Brca2 (Breast cancer type 2 susceptibility protein homolog) in Mus musculus

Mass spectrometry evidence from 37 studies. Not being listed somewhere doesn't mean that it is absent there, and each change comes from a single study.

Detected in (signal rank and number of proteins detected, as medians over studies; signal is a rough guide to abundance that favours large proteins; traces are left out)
  cortical GFP-negative cells | rank 1700 of 3900 (2 studies, 1300 to 2100)
  ovary | rank 2400 of 7900 (1 study)
  embryonic stem cells | rank 2800 of 5700 (11 studies, middle half 2300 to 3600)
  E0771 cells | rank 3400 of 6000 (1 study)
  CGR8 cells | rank 3500 of 6000 (1 study)
  pluripotent stem cells | rank 4000 of 7000 (1 study)
  Th2 cells | rank 4200 of 7200 (1 study)
  pericytes | rank 3500 of 5000 (1 study)
  T cells | rank 3900 of 6100 (1 study)
  blood progenitor cells | rank 4500 of 8300 (1 study)
  B cells | rank 5000 of 7500 (1 study)

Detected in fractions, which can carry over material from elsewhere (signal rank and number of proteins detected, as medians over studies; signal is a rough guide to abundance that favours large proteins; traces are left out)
  dermal microvascular endothelial cells, extracellular vesicles | rank 920 of 3300 (1 study)
  embryonic stem cells, chromatin | rank 1200 of 4200 (3 studies, 870 to 1600)

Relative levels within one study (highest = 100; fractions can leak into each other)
  late 1-cell embryo 100, 4-cell embryo 93, late 2-cell embryo 91, MII oocytes 82, down to blastocyst 35

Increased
  B cells purified from lymph nodes of adult C57BL/6 mice; anti-IgM + anti-CD40 + IL-4 (40 h) vs naive: quantified only in IgM + CD40 + IL-4 (n=3)
  chromatin purified by SPACE from 46C mouse embryonic stem cells; 2i + LIF medium vs serum + LIF medium: 1.5x (n=2)
  kidney of mice with hepatocyte-specific Uox deletion and control mice; liver-specific Uox knockout vs control: 2.1x (n=6)

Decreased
  splenic CD23+ B cells from mice, purified and stimulated in vitro; TLR9 ligand added vs none, in Rock1 knockout B cells stimulated with anti-IgM and anti-CD40: 1.4x (n=4)
  MutuDC dendritic cell line from mouse; CpG vs mock: 2.3x (n=3)

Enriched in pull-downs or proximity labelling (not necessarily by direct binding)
  anti-FLAG pull-downs from Eif4a2-knockout mouse embryonic stem cells; FLAG-Eif4a2 PTC pull-down vs empty FLAG vector: 50x (n=3)
  streptavidin pull-downs after antibody-targeted ProtA-Turbo biotinylation in mouse embryonic stem cells; H3K9me3-targeted ProtA-Turbo vs IgG-targeted control, in Suv39h wild-type cells: 2x (n=2)
  anti-GFP pull-downs from nuclear extracts of mouse E14 embryonic stem cells; SPIC-GFP pull-down vs wild-type control pull-down, 2i inhibitors and LIF for 3 days: 9x (n=3)
  streptavidin pull-downs from mouse embryonic stem cells expressing a p300 proximity-labelling fusion; biotin-labelled p300 proximity pull-down vs no-biotin control: quantified only in Plus biotin (n=6)

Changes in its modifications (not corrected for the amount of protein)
  S2048 phosphorylation (P97929): Erk1-knockout, Erk2-null mouse embryonic stem cells expressing analogue-sensitive Erk2 Q103A and inducible cRAF-ErT2; 4OHT induction of cRAF-ErT2 (2 h) vs non-induced, both with DMSO: 1.4x higher (n=3)
  S217 phosphorylation (UID86392): mouse IB10 embryonic stem cells; 1 Gy X-rays vs unirradiated, 5 min after irradiation: 1.8x lower (n=6)
  S231 phosphorylation (P97929): mouse Ba/F3 pro-B cells expressing JAK2 V617F; Ybx1 shRNA knockdown vs non-targeting shRNA: 1.6x lower (n=4)
  S901 phosphorylation (P97929): mouse Ba/F3 pro-B cells expressing JAK2 V617F; Ybx1 shRNA knockdown vs non-targeting shRNA: 1.9x lower (n=4)